**MutS protein homolog 5 (MSH5) in Homo sapiens [O43196]**

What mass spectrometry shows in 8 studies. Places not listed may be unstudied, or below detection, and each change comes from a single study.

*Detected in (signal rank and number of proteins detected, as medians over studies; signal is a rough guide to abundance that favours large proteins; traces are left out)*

- monocytes (Homo sapiens with Zika virus)	rank 1000 of 2800 (1 study)
- AGS cells	rank 1800 of 5200 (2 studies, 1700 to 1800)
- BeWo b30 cells	rank 1600 of 4000 (1 study)
- A375 cells	rank 3600 of 9000 (1 study)
- HCT116 cells	rank 3800 of 7800 (2 studies, 3000 to 4600)

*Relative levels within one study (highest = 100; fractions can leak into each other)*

- Kasumi-2 cells 100, A3 cells 89, KOPN-8 cells 77, KARPAS-45 cells 77, down to COG-LL-355h cells 30

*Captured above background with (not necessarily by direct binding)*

- Env BioID vs negative control [BioID proximity-labelled proteins from human T-REx HEK293 cells]: 3.6-fold (n=4)
- NS2A BioID vs negative control [BioID proximity-labelled proteins from human T-REx HEK293 cells]: 4.2-fold (n=3)
- NS4A BioID vs negative control [BioID proximity-labelled proteins from human T-REx HEK293 cells]: 4.2-fold (n=4)
- NS4B BioID vs negative control [BioID proximity-labelled proteins from human T-REx HEK293 cells]: 4.1-fold (n=4)